# ZC3HC1 – Zinc finger C3HC-type protein 1 in Homo sapiens [Q86WB0] (entries 1 to 229 of 688)

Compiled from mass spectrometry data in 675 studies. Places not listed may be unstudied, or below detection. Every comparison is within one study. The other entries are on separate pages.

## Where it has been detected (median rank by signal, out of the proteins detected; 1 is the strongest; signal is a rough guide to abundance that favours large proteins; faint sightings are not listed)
  iPSC-derived retinal pigment epithelium  #1100 of 7600 (1 study)
  hESC-derived organoids  #1300 of 7200 (1 study)
  K029A cells  #1300 of 6600 (1 study)
  QH cells  #990 of 3500 (1 study)
  NALM-6 cells  #1600 of 8100 (1 study)
  cultured breast cell line  #1600 of 6900 (1 study)
  1321N1 cells  #2000 of 11000 (1 study)
  mammary xenograft tumor (Homo sapiens with Mus musculus)  #1700 of 8100 (1 study)
  A549 cells (Homo sapiens with Human adenovirus C serotype 5)  #1500 of 5600 (1 study)
  BxPC-3 cells  #1200 of 3400 (2 studies)
  cervical squamous cell carcinoma cells  #1700 of 6300 (1 study)
  MEL202 R625G-DEG cells  #1900 of 7900 (1 study)
  iPSC-derived neural cells  #2000 of 8300 (1 study)
  low-grade serous ovarian cancer cells  #1300 of 3400 (1 study)
  lymphoma cell lines  #2200 of 9100 (1 study)
  KURAMOCHI cells  #1700 of 5100 (1 study)
  OVCAR-8 cells  #1900 of 6300 (2 studies, 1800 to 2000)
  neural stem cells  #2200 of 8400 (2 studies, 1900 to 2500)
  A2780 cells  #2100 of 7300 (3 studies, 1700 to 3400)
  iPSC-derived neuronal cells  #2100 of 7600 (1 study)
  HFFF-TERT fibroblasts (Homo sapiens with human cytomegalovirus)  #1900 of 5800 (1 study)
  OV81.2 cells  #2100 of 7200 (1 study)
  1BR3-hTERT cells  #2200 of 7400 (1 study)
  KBM-7 cells  #2200 of 7500 (1 study)
  EBC-1 cells  #2100 of 7100 (1 study)
  SCaBER cells  #1900 of 5400 (1 study)
  SaOS-2 cells  #1900 of 5400 (2 studies, 780 to 3000)
  OVSAHO cells  #1800 of 5000 (1 study)
  iPSC-derived neurons  #2200 of 6900 (5 studies, 1900 to 4100)
  SiHa cells (Homo sapiens with Human papillomavirus type 16)  #1600 of 3900 (1 study)
  H460 cells  #2100 of 6500 (1 study)
  ARPE-19 cells  #2400 of 8300 (1 study)
  CHME3 cells  #1600 of 3800 (1 study)
  retinal pigment epithelium  #2200 of 7100 (1 study)
  SK-BR-3 cells  #2000 of 5700 (2 studies, 1800 to 2200)
  embryoid bodies  #2300 of 7200 (1 study)
  NB4 cells  #2100 of 6000 (1 study)
  Ishikawa cells  #2200 of 6800 (1 study)
  embryonic stem cells  #2300 of 7200 (5 studies, 1600 to 3900)
  U-87 MG cells  #2500 of 7900 (2 studies, 2100 to 2800)
  NCI-H929 cells  #2600 of 8500 (1 study)
  lentoid bodies  #2600 of 8700 (1 study)
  spleen  #1600 of 3200 (1 study)
  neural progenitor cells  #2400 of 7300 (3 studies, 2200 to 3400)
  JeKo-1 cells  #2100 of 5500 (1 study)
  K562 cells  #2200 of 6100 (21 studies, middle half 1800 to 2700)
  AML blasts  #2100 of 5800 (2 studies, 1700 to 2600)
  Huh7 cells (Homo sapiens with SARS coronavirus)  #2300 of 6500 (1 study)
  acute myeloid leukemia cells  #1900 of 4300 (1 study)
  cultured adipocytes  #2200 of 6000 (1 study)
  RS4;11 cells  #2200 of 5800 (1 study)
  H441 cells  #2500 of 7700 (2 studies, 2400 to 2600)
  MO3.13 cells  #1600 of 3100 (1 study)
  TIG-3 cells  #2400 of 6700 (1 study)
  coronary artery smooth muscle cells  #1800 of 3800 (1 study)
  mobilized peripheral blood CD34+ cells  #2600 of 8300 (1 study)
  neurons  #2200 of 5800 (1 study)
  leukemic stem/progenitor cells  #2600 of 7800 (1 study)
  LM2 cells  #2500 of 7400 (1 study)
  HFFF-TERT fibroblasts (Homo sapiens with Human betaherpesvirus 5)  #2400 of 7000 (2 studies, 2300 to 2600)
  MM6 cells  #2300 of 5900 (1 study)
  SF188 cells  #1500 of 2800 (1 study)
  prostate tumor orthograft (Homo sapiens with Mus musculus)  #1600 of 3000 (1 study)
  germinal vesicle oocytes  #2300 of 6000 (1 study)
  RD cells  #2600 of 7700 (2 studies, 2300 to 2900)
  IGROV1 cells  #2100 of 5200 (1 study)
  GSC456 glioblastoma stem cells  #2500 of 7000 (1 study)
  ACH-3P cells  #1500 of 2600 (1 study)
  Huh7 cells (Homo sapiens with MERS coronavirus)  #2500 of 6900 (1 study)
  A-498 cells  #2200 of 5300 (2 studies, 2100 to 2300)
  MOLT-4 cells  #2200 of 5600 (2 studies, 2200 to 2300)
  H1299 cells  #2600 of 7300 (3 studies, 2100 to 2800)
  2-cell embryo  #2400 of 6100 (1 study)
  ES-2 cells  #2100 of 4800 (1 study)
  KM12 cells  #2500 of 6700 (1 study)
  HEL92.1.7 cells  #2300 of 5800 (1 study)
  SKM-1 cells  #2400 of 6000 (1 study)
  JJN-3 cells  #2800 of 8400 (1 study)
  LNCaP AI cells  #2500 of 6700 (1 study)
  HFFF-TERT fibroblasts  #2600 of 6900 (2 studies, 2300 to 2800)
  KG-1 cells  #2400 of 6000 (1 study)
  NIH:OVCAR-3 cells  #2200 of 4900 (1 study)
  A549-hACE2 cells (Homo sapiens with Severe acute respiratory syndrome coronavirus 2)  #2500 of 6700 (1 study)
  OE33 cells  #1900 of 3700 (1 study)
  double-positive cells  #2400 of 5800 (1 study)
  HAP1 cells  #2600 of 7100 (11 studies, middle half 2400 to 3100)
  induced pluripotent stem cells  #2800 of 7700 (14 studies, middle half 2000 to 3300)
  MOLM-13 cells  #2700 of 7600 (2 studies, 2300 to 3100)
  colorectal cancer organoids  #2500 of 6300 (2 studies, 2400 to 2600)
  PL-21 cells  #2400 of 5700 (1 study)
  U251 cells  #2300 of 5400 (3 studies, 2300 to 2800)
  UT-7 cells  #2400 of 5900 (1 study)
  memory T cells  #2400 of 5500 (1 study)
  A549-hACE2 cells  #2600 of 6700 (1 study)
  ME-1 cells  #2400 of 5800 (1 study)
  A375 cells  #2500 of 6200 (9 studies, middle half 2300 to 3300)
  iPSC-derived cardiac cells  #2700 of 6800 (1 study)
  Flp-In T-REx 293 cells  #2900 of 8300 (1 study)
  luminal progenitor cells  #2500 of 5800 (1 study)
  GAMG cells  #2700 of 7000 (2 studies)
  HK-2 cells (Homo sapiens with Severe acute respiratory syndrome coronavirus 2)  #2100 of 4300 (1 study)
  WM-266-4 cells  #1600 of 2500 (1 study)
  Mono-Mac-6 cells  #2500 of 6000 (1 study)
  Kasumi-1 cells  #2300 of 5000 (2 studies, 2100 to 2500)
  293T cells (Homo sapiens with Severe acute respiratory syndrome coronavirus 2)  #2800 of 7600 (1 study)
  Burkitt lymphoma tumor  #2300 of 4900 (1 study)
  Hep3B2.1-7 cells  #2700 of 6600 (1 study)
  OCI-AML5 cells  #2500 of 5900 (1 study)
  T-ALL cells  #2800 of 7500 (1 study)
  HMC3 cells  #3000 of 8100 (2 studies, 2200 to 3700)
  naive pluripotent stem cells  #2200 of 4300 (1 study)
  BE(2)-C cells  #2800 of 7400 (1 study)
  SK-N-SH cells (Homo sapiens with Severe acute respiratory syndrome coronavirus 2)  #2200 of 4600 (1 study)
  PSN1 cells  #3100 of 8900 (1 study)
  DAOY cells  #2500 of 5900 (2 studies, 2400 to 2700)
  HEK293 cells  #2700 of 6900 (35 studies, middle half 2500 to 3300)
  OCI-AML3 cells  #2400 of 5100 (2 studies, 2100 to 2600)
  HFFF-TERT fibroblasts (Homo sapiens with Vaccinia virus)  #2800 of 6900 (2 studies, 2400 to 3100)
  A549 cells (Homo sapiens with Simian adenovirus Y25 with Severe acute respiratory syndrome coronavirus 2)  #2700 of 6400 (1 study)
  peripheral blood leukemia cells  #2500 of 5600 (3 studies, 2500 to 2900)
  AML cells  #2600 of 5800 (4 studies, 2000 to 4200)
  ovarian clear cell carcinoma cells  #2600 of 6100 (1 study)
  MD55A3 cells  #3000 of 7700 (1 study)
  Ramos cells  #2700 of 6600 (3 studies, 2000 to 3800)
  SK-N-SH cells  #1900 of 3300 (1 study)
  HepG2 cells  #2800 of 7000 (16 studies, middle half 2500 to 3300)
  naive T cells  #2500 of 5400 (1 study)
  DKFZ-BT66 cells  #2600 of 5700 (1 study)
  293T cells  #2500 of 5400 (2 studies, 2100 to 2800)
  A549 cells  #2900 of 7100 (20 studies, middle half 2400 to 3200)
  telencephalic organoids  #2600 of 5900 (1 study)
  Panc 10.05 cells  #2500 of 5500 (1 study)
  HEK293T cells (Homo sapiens with Severe acute respiratory syndrome coronavirus 2)  #2500 of 5200 (1 study)
  EOL-1 cells  #2600 of 5900 (1 study)
  SIG-M5 cells  #2600 of 5800 (1 study)
  SH-SY5Y cells  #3000 of 7500 (11 studies, middle half 2500 to 3400)
  NT2-D1 cells  #2400 of 4800 (1 study)
  SNU-C5 cells (Homo sapiens with Escherichia coli)  #3300 of 9100 (1 study)
  THP-1 cells  #2700 of 6100 (10 studies, middle half 2600 to 3000)
  MelJuSo cells  #2800 of 6700 (1 study)
  SW480 cells  #3000 of 7400 (6 studies, 1700 to 3600)
  U937 cells  #2700 of 6100 (4 studies, 2700 to 2900)
  MCF7 and T47D cells  #3000 of 7400 (1 study)
  Huh7 cells (Homo sapiens with Severe acute respiratory syndrome coronavirus 2)  #2700 of 5900 (2 studies, 2600 to 2700)
  fibroblasts (Homo sapiens with Murine respirovirus)  #3000 of 7300 (1 study)
  thymus  #1900 of 3100 (1 study)
  U1 cells (Homo sapiens with Human immunodeficiency virus 1)  #2800 of 6400 (1 study)
  skin  #2500 of 5200 (3 studies, 1400 to 3300)
  DKFZ-BT40 cells  #2600 of 5600 (1 study)
  pluripotent stem cell-derived neurons  #2200 of 4100 (1 study)
  OMM2.3 cells  #2000 of 3300 (1 study)
  LUHMES cells  #2400 of 4700 (2 studies, 2200 to 2600)
  SK-MEL-28 cells  #3600 of 11000 (1 study)
  SD-1 cells  #2700 of 5700 (1 study)
  iPSC-derived myoblasts  #2700 of 5700 (1 study)
  PLB-985 cells  #2700 of 5900 (1 study)
  AC16 cells (Homo sapiens with Severe acute respiratory syndrome coronavirus 2)  #2300 of 4400 (1 study)
  AsPC-1 cells  #2900 of 6700 (1 study)
  Huh7 cells  #3000 of 7400 (9 studies, middle half 2600 to 3300)
  BJ-5ta cells  #2800 of 6400 (1 study)
  Jurkat cells  #2900 of 6700 (12 studies, middle half 2300 to 3500)
  dermal fibroblasts  #2700 of 5900 (3 studies, 2000 to 3300)
  cancer cell lines  #3000 of 6900 (2 studies, 2400 to 3500)
  cultured cancer cells  #3200 of 8300 (1 study)
  HCCLM3 cells  #2700 of 5800 (1 study)
  foreskin fibroblasts  #3000 of 7200 (1 study)
  T-REx-293 cells  #3400 of 8900 (1 study)
  hTERT RPE-1 cells  #3100 of 7800 (2 studies, 2900 to 3400)
  RC-K8 cells  #3200 of 7800 (1 study)
  RKO cells  #3000 of 7000 (5 studies, 2800 to 3400)
  SW48 cells  #2100 of 3400 (1 study)
  HLE-B3 cells  #2500 of 4600 (1 study)
  fibroblasts (Homo sapiens with Human betaherpesvirus 5)  #3000 of 6900 (1 study)
  iPSC-derived astrocytes  #3000 of 6800 (3 studies, 2600 to 3900)
  MM.1S cells  #2800 of 5900 (7 studies, 2300 to 3400)
  MUTZ-3 cells  #2300 of 4200 (1 study)
  N/TERT-1 keratinocytes  #3000 of 6900 (1 study)
  SNU-C5 cells  #3200 of 8000 (1 study)
  SK-N-BE(2)-C cells  #2500 of 4700 (1 study)
  iPS cells  #2400 of 4300 (3 studies, 2100 to 4200)
  CD34+ hematopoietic stem/progenitor cells  #3000 of 7000 (1 study)
  HCT116 cells  #3000 of 6700 (18 studies, middle half 2500 to 3500)
  MV4-11 cells  #3100 of 7000 (4 studies, 2500 to 3600)
  VCaP cells  #3100 of 7100 (1 study)
  T24 cells  #3200 of 7700 (2 studies, 1900 to 4500)
  H9 embryonic stem cells  #2500 of 4600 (1 study)
  peripheral blood leukocytes  #2300 of 4100 (1 study)
  brain endothelial cells  #3400 of 8500 (1 study)
  PANC-1 cells  #3100 of 7200 (4 studies, 2800 to 3800)
  cholangiocytes  #3200 of 7500 (1 study)
  head and neck squamous cell carcinoma tumor  #3500 of 9200 (1 study)
  pancreatic cancer cells  #2900 of 6300 (3 studies, 1800 to 3700)
  HEK293T cells  #2800 of 5800 (32 studies, middle half 2200 to 3300)
  trophectoderm-like cells  #3400 of 8600 (1 study)
  SK-N-BE(2) cells  #3000 of 6600 (2 studies, 2600 to 3400)
  cerebral organoids  #3000 of 6800 (3 studies, 2600 to 3200)
  Hs 578T cells  #2800 of 5600 (2 studies, 2700 to 2900)
  melanoma  #3200 of 7400 (2 studies, 1800 to 4500)
  ML-2 cells  #2800 of 5800 (1 study)
  SK-N-BE(2) cells (Homo sapiens with Human alphaherpesvirus 3)  #2800 of 5600 (1 study)
  NCI-H660 cells  #3600 of 9500 (1 study)
  CuFi-5 cells  #2200 of 3700 (1 study)
  skin-derived mast cells  #2400 of 4100 (1 study)
  HSMM-C3 cells  #2400 of 4100 (1 study)
  CaOV3 cells  #2600 of 5000 (1 study)
  MEG-01 cells  #3200 of 7300 (2 studies, 2700 to 3700)
  T cells  #2500 of 4400 (3 studies, 2000 to 2600)
  OCI-AML2 cells  #2700 of 5200 (2 studies, 2600 to 2800)
  HT-1080 cells  #3000 of 6600 (4 studies, 2300 to 3400)
  A549 cells (Homo sapiens with Influenza A virus)  #3500 of 8800 (2 studies, 2700 to 4400)
  iPSC-derived cardiomyocytes  #3000 of 6400 (4 studies, 2000 to 3700)
  MFM223 and MDA-MB-231 cells  #3100 of 6900 (1 study)
  HaCaT cells  #3500 of 8400 (3 studies, 2900 to 4600)
  Merkel cell carcinoma xenograft tumor (Homo sapiens with Mus musculus)  #3900 of 11000 (1 study)
  medulloblastoma  #3300 of 7700 (2 studies, 2500 to 4200)
  glioma stem cells  #3500 of 8500 (2 studies, 3000 to 4000)
  iPSC-derived podocytes  #2200 of 3400 (1 study)
  THP-1 cells (Homo sapiens with Semliki Forest virus)  #2700 of 4900 (1 study)
  brain  #3100 of 6300 (1 study)
  HaCaT cells (Homo sapiens with Human alphaherpesvirus 1)  #2900 of 5800 (1 study)
  peripheral blood AML blasts  #2900 of 5500 (1 study)
  BT-549 cells  #3200 of 7000 (3 studies, 3100 to 3300)
  KMS-34 cells  #2600 of 4700 (1 study)
  SW620 cells  #3100 of 6700 (4 studies, 2200 to 3900)
  iPSC-derived midbrain progenitor cells  #3100 of 6700 (1 study)
  KG-1a cells  #3000 of 6000 (1 study)
  midbrain organoids  #3100 of 6300 (1 study)
  451Lu cells  #2400 of 4000 (1 study)
  SK-OV-3 cells  #2700 of 4900 (1 study)